# Protein changes in human CD4+ T cells 12 hours after anti-CD3/CD28 stimulation

CD4+ T cells purified from the blood of healthy donors were cultured in serum-containing medium with anti-CD3/CD28 antibody beads, which trigger T-cell receptor signalling with co-stimulation, and compared after 12 h with cells lysed immediately after isolation. Early activation switches on transcription factors such as IRF4 and drives cell growth before division begins.

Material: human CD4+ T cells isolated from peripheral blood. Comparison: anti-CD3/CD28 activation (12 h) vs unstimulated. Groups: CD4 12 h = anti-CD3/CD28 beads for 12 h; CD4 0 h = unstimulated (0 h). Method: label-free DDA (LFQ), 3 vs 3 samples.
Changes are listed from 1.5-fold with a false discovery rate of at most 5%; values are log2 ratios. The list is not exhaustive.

Of 2592 proteins tested, 47 were higher and 6 lower in “CD4 12 h” than in “CD4 0 h”.

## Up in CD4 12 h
TFRC [P02786]: +5.7, q=0.009; SLC3A2 [P08195]: +3.5, q=0.007; SH2D2A [Q9NP31]: +3.2, q=0.02; TRAF1 [Q13077]: +3.2, q=0.04; GZMB [P10144]: +3.1, q=0.02; JUNB [P17275]: +2.9, q=0.009; NAMPT [P43490]: +2.9, q=0.009; FASN [P49327]: +2.8, q=0.02; PSAT1 [Q9Y617]: +2.7, q=0.02; TSR1 [Q2NL82]: +2.4, q=0.02; DDX21 [Q9NR30]: +2.1, q=0.007; GNL3 [Q9BVP2]: +1.7, q=0.05; DNAJA1 [P31689]: +1.6, q=0.03; SRPRA [P08240]: +1.5, q=0.04.
GBP2 [P32456]: +1.4, q=0.05; YBX1 [P67809]: +1.4, q=0.009; SATB1 [Q01826]: +1.4, q=0.03; MAT2A [P31153]: +1.3, q=0.02; EIF1/EIF1B [P41567]: +1.3, q=0.02; RRS1 [Q15050]: +1.2, q=0.05; BTF3 [P20290]: +1.2, q=0.03; FABP5 [Q01469]: +1.2, q=0.05; HSPH1 [Q92598]: +1.1, q=0.02; HLA-A [P04439]: +1.1, q=0.02; EIF4G1 [Q04637]: +1.1, q=0.05; PABPC1 [P11940]: +1.1, q=0.02; GTPBP4 [Q9BZE4]: +1.1, q=0.04; DDX5 [P17844]: +1.0, q=0.04.
EIF5B [O60841]: +0.9, q=0.05; HSP90AB1 [P08238]: +0.9, q=0.02; HYOU1 [Q9Y4L1]: +0.9, q=0.05; CD44 [P16070]: +0.8, q=0.05; HSPA9 [P38646]: +0.7, q=0.05; HSPA5 [P11021]: +0.7, q=0.04.

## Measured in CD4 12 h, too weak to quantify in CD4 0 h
IRF4 [Q15306]: 3/3 replicates; HMGCS1 [Q01581]: 3/3 replicates; SLC1A5 [Q15758]: 3/3 replicates; KPNA2 [P52292]: 3/3 replicates; GBP5 [Q96PP8]: 3/3 replicates; MTHFD2 [P13995]: 3/3 replicates; YBX3 [P16989]: 3/3 replicates; CD40LG [P29965]: 3/3 replicates; LARP4 [Q71RC2]: 3/3 replicates; MTHFD1L [Q6UB35]: 3/3 replicates; IRF8 [Q02556]: 3/3 replicates; FOSL2 [P15408]: 3/3 replicates; NOL11 [Q9H8H0]: 3/3 replicates.

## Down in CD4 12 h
IAH1 [Q2TAA2]: -3.1, q=0.03; IPO4 [Q8TEX9]: -2.4, q=0.04; CTSB [P07858]: -1.5, q=0.04; PDCD4 [Q53EL6]: -1.5, q=0.009; RIPOR2 [Q9Y4F9]: -1.4, q=0.05; RCSD1 [Q6JBY9]: -1.1, q=0.05.

Nutrient transporters rise strongly, including the transferrin receptor TFRC, the amino-acid transporter subunit SLC3A2 and SLC1A5, alongside ribosome biogenesis and translation factors. The activation-induced proteins CD40 ligand, IRF4 and FOSL2 are detected only after stimulation. The baseline cells were not cultured, so some differences may reflect time in culture as well as receptor stimulation.